LPC 20:1

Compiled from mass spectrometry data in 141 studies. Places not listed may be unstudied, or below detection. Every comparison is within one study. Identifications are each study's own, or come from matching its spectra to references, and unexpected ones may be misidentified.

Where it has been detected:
- blood plasma (Homo sapiens)  21 studies
- liver (Mus musculus)  14 studies
- blood plasma (Mus musculus)  11 studies
- blood serum (Homo sapiens)  8 studies
- blood serum (Mus musculus)  6 studies
- cerebral cortex (Mus musculus)  4 studies
- blood plasma (Rattus norvegicus)  4 studies
- feces (Homo sapiens)  3 studies
- brain (Mus musculus)  3 studies
- feces (Mus musculus)  3 studies
- kidney (Mus musculus)  3 studies
- skeletal muscle (Mus musculus)  3 studies
- sciatic nerve (Mus musculus)  3 studies
- head (Drosophila melanogaster)  2 studies
- Huh-7 Lok cells (Homo sapiens)  2 studies
- left ventricle (Homo sapiens)  2 studies
- ear skin (Mus musculus)  2 studies
- retina (Mus musculus)  2 studies
- bone marrow-derived macrophages (Mus musculus)  2 studies
- basal ganglia (Mus musculus)  2 studies
- cerebellum (Mus musculus)  2 studies
- hippocampus (Mus musculus)  2 studies
- hypothalamus (Mus musculus)  2 studies
- medulla (Mus musculus)  2 studies
- midbrain (Mus musculus)  2 studies
- olfactory bulb (Mus musculus)  2 studies
- pons (Mus musculus)  2 studies
- thalamus (Mus musculus)  2 studies
- cecal contents (Mus musculus)  2 studies
- lung (Mus musculus)  2 studies
- spinal cord (Mus musculus)  2 studies
- eggs (Aedes albopictus)  1 study
- bulb (Allium sativum)  1 study
- duodenum (Canis lupus familiaris)  1 study
- ileum (Canis lupus familiaris)  1 study
- colon (Canis lupus familiaris)  1 study
- rectum (Canis lupus familiaris)  1 study
- blood plasma (Canis lupus familiaris)  1 study
- mother bulb (Corydalis yanhusuo)  1 study
- son bulb (Corydalis yanhusuo)  1 study
- skeletal muscle (Danio rerio)  1 study
- fruit (Eriobotrya japonica)  1 study
- fruit (Fragaria x ananassa)  1 study
- whole body (Haemonchus contortus)  1 study
- HEK293 cells (Homo sapiens)  1 study
- dried blood spots (Homo sapiens)  1 study
- Huh7 cells (Homo sapiens)  1 study
- GSC 8-11 cells (Homo sapiens)  1 study
- skeletal muscle (Homo sapiens)  1 study
- muscle (Homo sapiens)  1 study
- K562 cells (Homo sapiens)  1 study
- subcutaneous adipose tissue (Homo sapiens)  1 study
- visceral adipose tissue (Homo sapiens)  1 study
- jejunum lumen (Homo sapiens)  1 study
- esophagus (Homo sapiens)  1 study
- 22Rv1 cells (Homo sapiens)  1 study
- hepatocytes (Homo sapiens)  1 study
- umbilical cord blood plasma (Homo sapiens)  1 study
- cord blood plasma (Homo sapiens)  1 study
- bone (Homo sapiens)  1 study
- HEK293T cells (Homo sapiens)  1 study
- superior frontal grey matter (Homo sapiens)  1 study
- superior frontal white matter (Homo sapiens)  1 study
- superior parietal grey matter (Homo sapiens)  1 study
- superior parietal white matter (Homo sapiens)  1 study
- thyroid (Homo sapiens)  1 study
- aortic valve (Homo sapiens)  1 study
- U2OS cells (Homo sapiens)  1 study
- MCF-7 cells (Homo sapiens)  1 study
- A549 cells (Homo sapiens)  1 study
- ARPE-19 cells (Homo sapiens)  1 study
- MIA PaCa-2 cells (Homo sapiens)  1 study
- frontal cortex (Homo sapiens)  1 study
- blood (Homo sapiens)  1 study
- foreskin fibroblasts (Homo sapiens with human cytomegalovirus)  1 study
- Hep3B cells (Homo sapiens)  1 study
- RCC4 cells (Homo sapiens)  1 study
- HT-1080 cells (Homo sapiens)  1 study
- liver (Macaca fascicularis)  1 study
- hepatic portal vein serum (Macaca fascicularis)  1 study
- brain (Mesocricetus auratus)  1 study
- juvenile whole animal (Metacarcinus magister)  1 study
- adrenal gland (Mus musculus)  1 study
- brown adipose tissue (Mus musculus)  1 study
- small intestine (Mus musculus)  1 study
- testis (Mus musculus)  1 study
- white adipose tissue (Mus musculus)  1 study
- gastric corpus (Mus musculus)  1 study
- gastric antrum (Mus musculus)  1 study
- dorsal root ganglion (Mus musculus)  1 study
- macrophages (Mus musculus)  1 study
- heart (Mus musculus)  1 study
- epididymal adipose tissue (Mus musculus)  1 study
- gastroesophageal junction (Mus musculus)  1 study
- cortical neurons (Mus musculus)  1 study
- lung airways (Mus musculus)  1 study
- large intestine contents (Mus musculus)  1 study
- large intestine contents (Mus musculus with Eggerthella lenta)  1 study
- small intestine contents (Mus musculus)  1 study
- small intestine contents (Mus musculus with Eggerthella lenta)  1 study
- cecal contents (Mus musculus with Eggerthella lenta)  1 study
- blood serum (Mus musculus with Toxoplasma gondii)  1 study
- lung (Mus musculus with Mycobacterium tuberculosis)  1 study
- adipose tissue (Mus musculus)  1 study
- inguinal adipose tissue (Mus musculus)  1 study
- perigonadal adipose tissue (Mus musculus)  1 study
- heart ventricle (Mus musculus)  1 study
- liver tumor (Mus musculus)  1 study
- mPDAC1 cells (Mus musculus)  1 study
- pancreatic cancer cells (Mus musculus)  1 study
- CD4+ T cells (Mus musculus)  1 study
- portal vein plasma (Mus musculus)  1 study
- CD8+ T cells (Mus musculus)  1 study
- white adipose tissue (Myotis lucifugus)  1 study
- leaf (Ocimum basilicum)  1 study
- supraspinatus muscle (Rattus norvegicus)  1 study
- distal colon (Rattus norvegicus)  1 study
- blood serum (Rattus norvegicus)  1 study
- hippocampus (Rattus norvegicus)  1 study
- cortex (Rattus norvegicus)  1 study
- hypothalamus (Rattus norvegicus)  1 study
- gastrocnemius muscle (Rattus norvegicus)  1 study
- skeletal muscle (vastus lateralis) (Rattus norvegicus)  1 study
- heart (Rattus norvegicus)  1 study
- kidney (Rattus norvegicus)  1 study
- adrenal gland (Rattus norvegicus)  1 study
- colon (Rattus norvegicus)  1 study
- spleen (Rattus norvegicus)  1 study
- ovary (Rattus norvegicus)  1 study
- lung (Rattus norvegicus)  1 study
- small intestine (Rattus norvegicus)  1 study
- liver (Rattus norvegicus)  1 study
- brown adipose tissue (Rattus norvegicus)  1 study
- white adipose tissue (Rattus norvegicus)  1 study
- vena cava (Rattus norvegicus)  1 study
- fruit (Solanum lycopersicum)  1 study
- cultured cells (Trypanosoma brucei brucei)  1 study
- optic tectum (Xenopus laevis)  1 study
- feces (microbial community with Homo sapiens)  1 study

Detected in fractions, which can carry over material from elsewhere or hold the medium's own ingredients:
- skeletal muscle, mitochondria (Homo sapiens)  1 study
- gastric corpus, isolated glands (Mus musculus)  1 study
- heart, mitochondria (Mus musculus)  1 study
- skeletal muscle, mitochondria (Mus musculus)  1 study
- blood plasma, lipoprotein fractions (Mus musculus)  1 study
- kidney cortex, mitochondria (Rattus norvegicus)  1 study

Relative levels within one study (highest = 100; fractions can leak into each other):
- Mus musculus: pons 100, medulla 97, cerebellum 94, thalamus 55, down to hippocampus 16

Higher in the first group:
- pansteatitis vs healthy, in males — adipose tissue of wild-caught male Mozambique tilapia from Loskop Dam — 3.2x (n=9)
- fibrotic vs mildly diseased section — tricuspid aortic valve tissue from female patients with fibro-calcific aortic valve disease — 4.8x (n=6)
- calcific vs mildly diseased section — tricuspid aortic valve tissue from female patients with fibro-calcific aortic valve disease — 6.6x (n=6)
- calcific vs mildly diseased section — tricuspid aortic valve tissue from male patients with fibro-calcific aortic valve disease — 2.2x (n=8)
- calcific vs mildly diseased section — bicuspid aortic valve tissue from male patients with fibro-calcific aortic valve disease — 3.4x (n=4)
- vegan diet vs omnivore diet, day 5 — blood plasma of healthy adult volunteers — 2.2x (n=9)
- MMV688776 (0.5 µM, 5 h) vs DMSO — cultured bloodstream-form Trypanosoma brucei brucei strain 427 cells — 1.8x (n=3)
- MMV688796 (0.5 µM, 5 h) vs DMSO — cultured bloodstream-form Trypanosoma brucei brucei strain 427 cells — 2.6x (n=3)
- MMV688958 (0.5 µM, 5 h) vs DMSO — cultured bloodstream-form Trypanosoma brucei brucei strain 427 cells — 2x (n=4)
- MMV689028 (0.5 µM, 5 h) vs DMSO — cultured bloodstream-form Trypanosoma brucei brucei strain 427 cells — 2.5x (n=4)
- MMV689029 (0.5 µM, 5 h) vs DMSO — cultured bloodstream-form Trypanosoma brucei brucei strain 427 cells — 2.3x (n=4)
- tumor vs no tumor, without fish oil — distal colon of rats — 5.3x (n=3)
- Spade vs wild type at 10 weeks — ear skin of mice at 10 weeks of age — 2x (n=3)
- exclusive enteral nutrition diet vs omnivore diet — stool of healthy adult volunteers — 3.4x (n=10)
- vegan diet vs omnivore diet — stool of healthy adult volunteers — 4.7x (n=8)
- age 6 months vs birth — feces of infants and young children — 5.9x (n=40)
- high-cellulose purified diet vs low-fiber purified diet, both with anti-PD-1 — feces of female C57BL/6J mice bearing subcutaneous tumors — 3.6x (n=6)
- infarct region 3 h after ischemia/reperfusion vs sham control — left ventricle heart tissue of mice — 1.9x (n=6)
- infarct region 24 h after ischemia/reperfusion vs sham control — left ventricle heart tissue of mice — 1.8x (n=6)
- Fads2 knockout vs wild type — liver of 8-10 week old male C57BL/6J mice — 2.1x (n=3)
- aged (112 weeks) vs young (8 weeks) — liver of male C57BL/6J mice — 2.2x (n=5)
- acute 5% CCl4 vs olive oil control — liver of adult male mice — 2.3x (n=6)
- lipid-depleted vs lipid-replete serum, in TIFM — KrasG12D; Trp53-null mouse pancreatic ductal adenocarcinoma cells (mPDAC1) cultured in TIFM — 2.8x (n=3)
- lipid-depleted vs lipid-replete serum, in TIFM + arginine — KrasG12D; Trp53-null mouse pancreatic ductal adenocarcinoma cells (mPDAC1) cultured in TIFM supplemented with 1.149 mM arginine — 3.3x (n=3)
- Fads2 knockout vs wild type — testis of 8-10 week old male C57BL/6J mice — 2.5x (n=3)

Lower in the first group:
- diabetic (type 1 diabetes) vs non-diabetic — plasma of 36-week-old non-obese diabetic (NOD) mice — 3.6x (n=30)
- db/db diabetic vs db/m control — blood plasma of mice — 3.1x (n=5)
- high-fat diet vs control diet, at 16 weeks — blood plasma of male C57BL/6 mice — 1.7x (n=10)
- delivery vs first trimester — maternal blood plasma from pregnant women — 1.5x (n=56)
- delivery vs first trimester — plasma of pregnant women — 1.9x (n=44)
- septic shock with gram-negative bloodstream infection vs ICU controls — blood plasma of adult intensive care unit patients — 3.8x (n=21)
- SCD inhibitor CAY10566 vs vehicle, both on low oleic acid diet — blood plasma of B16F10 melanoma-bearing C57BL/6 mice — 5.1x (n=6)
- streptozotocin-induced diabetes (16 weeks) vs non-diabetic vehicle — blood plasma of adult male FVB/NJ mice — 2.9x (n=6)
- diabetes vs non-diabetic controls — serum from older men — 1.7x (n=5)
- Toxoplasma gondii infection (7 weeks) vs uninfected — serum of adult male C57BL/6 mice — 1.5x (n=8)
- Toxoplasma gondii infection (9 weeks) vs uninfected — serum of adult male C57BL/6 mice — 1.6x (n=8)
- high fat diet vs control diet, in Chchd10 S55L mutant mice — serum of 250-day-old female mice — 2x (n=6)
- LPS plus IFNγ vs untreated — bone marrow-derived macrophages from mice — 6x (n=4)
- 129S1 vs C57BL/6J — cecal contents of male 129S1 mice fed a high-fat diet vs cecal contents of male C57BL/6J mice fed a high-fat diet — 5.6x (n=6)
- 129S6 vs C57BL/6J — cecal contents of male 129S6 mice fed a high-fat diet vs cecal contents of male C57BL/6J mice fed a high-fat diet — 2.1x (n=6)
- Altered Schaedler flora colonization vs germ-free — feces of adult male C57BL/6 mice — 1.7x (n=6)
- specific pathogen free microbiota vs germ-free — feces of adult male C57BL/6 mice — 4.6x (n=6)
- alkylglycerol diet vs standard chow, in non-transgenic mice — ventricles of 26-week-old male mice — 1.7x (n=7)
- db/db diabetic vs db/m control — sciatic nerve of mice — 1.7x (n=10)
- Cre-positive (Myrf loss) vs Cre-negative, 12 weeks after tamoxifen — spinal cord of Plp1-iCKO-Myrf mice — 3x (n=5)
- Cre-positive (Myrf loss) vs Cre-negative, 18 weeks after tamoxifen — spinal cord of Plp1-iCKO-Myrf mice — 6.2x (n=8)
- Cre-positive (Myrf loss) vs Cre-negative, 24 weeks after tamoxifen — spinal cord of Plp1-iCKO-Myrf mice — 4.5x (n=3)
- obese vs lean, subcutaneous depot — subcutaneous white adipose tissue pools from humans — 4.4x (n=3)
- FTD with GRN mutation vs controls — postmortem superior frontal white matter of human brain — 2x (n=6)
- 8 weeks of endurance training vs sedentary control — white adipose tissue of adult male F344 rats — 1.6x (n=5)

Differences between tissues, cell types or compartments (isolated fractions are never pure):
- cerebellum vs cerebral cortex — brain regions of 92-week-old wild-type C57BL/6N mice — 3.5x higher (n=16)
- gastric corpus vs gastric antrum — Mus musculus — 13x higher (n=6)